# Equus caballus TPM3 tropomyosin 3

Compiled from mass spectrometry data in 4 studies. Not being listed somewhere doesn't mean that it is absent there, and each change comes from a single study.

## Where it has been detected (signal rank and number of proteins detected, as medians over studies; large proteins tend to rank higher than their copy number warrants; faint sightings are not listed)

• left ventricle | rank 130 of 4500 (1 study)
• yolk sac fluid | rank 83 of 660 (1 study)
• right ventricle | rank 220 of 4600 (1 study)
• left atrium | rank 250 of 4500 (1 study)
• dental pulp | rank 210 of 880 (1 study)
• uterine fluid | rank 150 of 360 (1 study)
• right atrium | rank 560 of 4800 (1 study)
• synovial fluid | rank 250 of 670 (1 study)